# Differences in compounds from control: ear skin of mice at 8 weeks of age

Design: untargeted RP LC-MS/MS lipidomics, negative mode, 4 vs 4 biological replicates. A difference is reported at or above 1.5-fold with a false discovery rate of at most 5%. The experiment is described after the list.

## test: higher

| Metabolite | Fold change | Consistent replicates |
| --- | --- | --- |
| CerEOS 62:1 | 9.4x | 4/4 |
| Cer 16:1;O2/22:0;O | 7.8x | 4/4 |
| Cer 17:1;O2/20:0;O | 7.2x | 4/4 |
| CerEOS 64:1 | 4.3x | 4/4 |
| Cer 18:1;O2/20:0;O | 4.2x | 4/4 |
| Cer 18:1;O2/22:0;O | 3.9x | 4/4 |
| Cer 17:1;O2/20:0 | 3.5x | 4/4 |
| Cer 18:1;O2/18:0;O | 3.1x | 4/4 |
| Cer 18:0;O3/26:1;O | 2.9x | 4/4 |
| Cer 18:1;O2/20:0 | 2.7x | 4/4 |
| CerEOS 70:5 | 2.4x | 4/4 |
| Cer 18:2;O2/16:0;O | 2.3x | 4/4 |
| FA 22:0 | 2.2x | 4/4 |
| Cer 18:1;O2/16:0;O | 2.1x | 4/4 |
| Cer 17:1;O2/22:0 | 2.1x | 4/4 |
| LPC 22:0 | 2.1x | 4/4 |
| Cer 22:0;O3/20:1;O | 2.1x | 4/4 |
| Cer 18:0;O3/20:0 | 2x | 4/4 |
| CerEOS 70:4 | 1.9x | 4/4 |
| PC 22:0_18:2 | 1.9x | 4/4 |
| LPE 24:0 | 1.9x | 4/4 |
| FA 26:2 | 1.8x | 4/4 |
| CerEOS 68:4 | 1.8x | 4/4 |
| Cer 18:0;O3/22:0;O | 1.8x | 4/4 |
| LPC 21:0 | 1.8x | 4/4 |
| Cer 17:0;O3/20:0 | 1.8x | 4/4 |
| LPE 22:0 | 1.7x | 4/4 |
| Cer 18:1;O2/34:1;O | 1.7x | 4/4 |
| LPC 18:2 | 1.7x | 4/4 |
| PS 16:0_20:4 | 1.7x | 4/4 |
| LPG 24:0 | 1.7x | 4/4 |
| PC 20:0_18:2 | 1.6x | 4/4 |
| Cer 18:1;O2/17:0;O | 1.6x | 4/4 |
| PG 16:0_20:2 | 1.6x | 4/4 |
| Cer 18:1;O2/18:2 | 1.6x | 4/4 |
| LPC 18:1 | 1.6x | 4/4 |
| Cer 18:1;O2/20:1 | 1.6x | 4/4 |
| LPC 20:0 | 1.5x | 4/4 |
| PC 23:0_18:2 | 1.5x | 4/4 |
| PE 18:0_22:4 | 1.5x | 4/4 |
| PC 24:0_18:2 | 1.5x | 4/4 |
| LPC 14:0 | 1.5x | 4/4 |

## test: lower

| Molecule | Fold change | Consistent replicates |
| --- | --- | --- |
| Cer 17:0;O2/26:0 | 9.6x | 4/4 |
| Cer 17:0;O2/28:0 | 9.4x | 4/4 |
| Cer 18:0;O2/26:0 | 7.6x | 4/4 |
| Cer 17:0;O2/26:0;O | 6.2x | 4/4 |
| Cer 17:0;O2/24:0 | 5.6x | 4/4 |
| Cer 16:0;O2/26:0 | 5.1x | 4/4 |
| FAHFA 18:2/24:0 | 4.6x | 4/4 |
| Cer 17:1;O2/30:0;O | 4x | 3/3 |
| FAHFA 18:2/26:0 | 3.9x | 4/4 |
| CerEOS 61:3 | 3.4x | 4/4 |
| Cer 16:0;O2/16:0;O | 3.2x | 4/4 |
| Cer 18:0;O2/22:0 | 2.8x | 4/4 |
| FAHFA 18:2/32:1 | 2.6x | 4/4 |
| Cer 18:0;O2/26:0;O | 2.6x | 4/4 |
| Cer 17:0;O2/16:0;O | 2.6x | 4/4 |
| FA 26:0 | 2.5x | 4/4 |
| Cer 17:1;O2/26:0;O | 2.3x | 4/4 |
| Cer 18:1;O2/28:0;O | 2.3x | 4/4 |
| Cer 19:0;O2/23:0;O | 2.2x | 4/4 |
| Cer 16:1;O2/26:0;O | 2.2x | 4/4 |
| FAHFA 18:2/33:1 | 2.1x | 4/4 |
| CerEOS 62:3 | 2.1x | 4/4 |
| Cer 18:1;O2/26:0;O | 2.1x | 4/4 |
| Cer 18:0;O2/16:0;O | 2x | 4/4 |
| FAHFA 18:2/36:2 | 2x | 4/4 |
| FAHFA 18:2/36:0 | 1.9x | 4/4 |
| FA 27:0 | 1.9x | 4/4 |
| Cer 17:1;O2/26:0 | 1.9x | 4/4 |
| FA 25:0 | 1.8x | 4/4 |
| FAHFA 18:2/38:1 | 1.8x | 4/4 |
| FAHFA 18:2/28:0 | 1.8x | 4/4 |
| Cer 17:1;O2/28:0;O | 1.7x | 4/4 |
| Cer 17:1;O2/30:0 | 1.7x | 4/4 |
| Cer 18:1;O2/27:0;O | 1.7x | 4/4 |
| FA 28:0 | 1.7x | 4/4 |
| OAHFA 18:1/40:1 | 1.7x | 4/4 |
| Cer 18:2;O2/26:0;O | 1.7x | 4/4 |
| FAHFA 18:2/36:1 | 1.7x | 4/4 |
| FAHFA 18:2/34:2 | 1.6x | 4/4 |
| PE 17:1_18:1 | 1.6x | 4/4 |
| Cer 18:0;O3/16:0 | 1.6x | 4/4 |
| FA 37:1 | 1.6x | 4/4 |
| SM 14:1;O2/21:0 | 1.6x | 4/4 |
| FA 28:1 | 1.6x | 4/4 |
| SM 14:0;O2/19:1 | 1.6x | 4/4 |
| Cer 17:0;O3/24:0 | 1.6x | 4/4 |
| SM 16:1;O2/16:0 | 1.6x | 4/4 |
| PE 16:1_18:1 | 1.6x | 4/4 |
| FA 38:1 | 1.5x | 4/4 |
| FA 39:1 | 1.5x | 4/4 |
| PC P-16:0/18:2 | 1.5x | 4/4 |
| PC 17:0_18:1 | 1.5x | 4/4 |
| FA 26:1 | 1.5x | 4/4 |
| Cer 17:1;O2/28:0 | 1.5x | 4/4 |
| FA 33:1 | 1.5x | 4/4 |
| Cer 17:1;O2/24:0;O | 1.5x | 4/4 |
| FAHFA 18:2/37:1 | 1.5x | 4/4 |
| FA 36:1 | 1.5x | 4/4 |

The two groups: Spade vs wild type at 8 weeks. Ears of 8-week-old Spade mice were compared with wild-type ears of the same age by untargeted LC-MS/MS lipidomics. At this age Spade mice, which carry a constitutively active Jak1, begin to show ear redness, scaling and epidermal thickening.

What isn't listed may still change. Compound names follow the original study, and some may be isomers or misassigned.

Very-long-chain dihydroceramides remain strongly reduced, as are free C25–C27 saturated fatty acids. Cer 17:0;O2/26:0 and Cer 17:0;O2/28:0 both fall more than 9-fold. Hydroxylated ceramides with shorter C20–C22 chains rise instead, such as Cer 16:1;O2/22:0;O (7.8-fold) and Cer 17:1;O2/20:0;O (7.2-fold). The skin is starting to thicken, so part of the shift may reflect an altered epidermis rather than metabolism alone.